# Proteins near wild-type NRF2 in human HEK293T cells by miniTurbo proximity labelling

NRF2 (NFE2L2) is a transcription factor that pairs with small MAF proteins on antioxidant response elements to switch on cytoprotective genes. In unstressed cells KEAP1 marks it for rapid degradation. HEK293T cells stably expressing NRF2 fused at either end to miniTurbo, an engineered biotin ligase that tags proteins within a few nanometres, were pulsed with biotin. Biotinylated proteins were captured on streptavidin and compared with a miniTurbo control carrying a nuclear localization signal.

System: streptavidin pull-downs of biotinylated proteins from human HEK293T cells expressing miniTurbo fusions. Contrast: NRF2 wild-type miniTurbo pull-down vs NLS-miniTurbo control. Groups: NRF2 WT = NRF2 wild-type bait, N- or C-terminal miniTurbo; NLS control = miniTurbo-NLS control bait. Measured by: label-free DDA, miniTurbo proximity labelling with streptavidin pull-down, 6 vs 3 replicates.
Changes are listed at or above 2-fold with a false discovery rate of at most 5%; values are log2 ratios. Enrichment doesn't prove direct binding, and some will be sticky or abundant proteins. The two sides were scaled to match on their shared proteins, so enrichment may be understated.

Of 933 proteins tested, 1 was enriched.

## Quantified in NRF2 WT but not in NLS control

| gene | protein | replicates detected |
| --- | --- | --- |
| NFE2L2 | Nuclear factor erythroid 2-related factor 2 | 6/6 |

Apart from the bait itself, little stands out against the nuclear control. This fits the fast KEAP1-driven turnover that keeps wild-type NRF2 scarce in unstressed cells.